Title: Caenorhabditis elegans nurf-1 (Nucleosome-remodeling factor subunit NURF301-like)

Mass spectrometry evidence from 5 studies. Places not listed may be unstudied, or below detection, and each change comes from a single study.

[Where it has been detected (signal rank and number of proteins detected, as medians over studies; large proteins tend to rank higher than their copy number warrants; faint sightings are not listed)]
• young adult | #2400 of 5400 (1 study)
• whole animal | #2700 of 4300 (1 study)

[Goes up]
• insoluble protein aggregates from Caenorhabditis elegans | day 6 vs day 0, wild type | 5.3x (n=3)

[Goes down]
• soluble fraction of lysate from non-synchronized hsp-17 deletion Caenorhabditis elegans heated at 37 °C | added Sip1 vs no added chaperone | quantified only in lysate alone (n=4)

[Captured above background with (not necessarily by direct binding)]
• streptavidin pull-downs of biotinylated proteins from whole Caenorhabditis elegans animals | DAF-16::TurboID pull-down in daf-2(e1370) vs control line pull-down | quantified only in DAF-16 daf-2 (n=3)